Cricetulus griseus H/ACA ribonucleoprotein complex subunit DKC1 (Dkc1)

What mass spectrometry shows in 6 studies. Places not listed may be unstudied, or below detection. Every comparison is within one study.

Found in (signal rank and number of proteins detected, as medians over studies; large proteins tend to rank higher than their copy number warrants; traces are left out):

- CHO-K1GS cells  no. 610 of 4700 (1 study)
- V79 cells  no. 440 of 2200 (1 study)
- CHO-K1 cells  no. 650 of 3700 (4 studies, 420 to 1100)
- CHO cells  no. 780 of 1200 (1 study)